**Daphnia magna APZ42_022733, Glutaryl-CoA dehydrogenase, mitochondrial**

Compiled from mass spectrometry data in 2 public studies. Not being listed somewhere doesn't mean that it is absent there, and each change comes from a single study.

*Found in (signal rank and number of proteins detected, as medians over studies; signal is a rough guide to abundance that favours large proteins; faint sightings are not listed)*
- whole body — rank 1000 of 4400 (1 study)
- whole organism — rank 930 of 2300 (1 study)
- gut — rank 2200 of 5000 (1 study)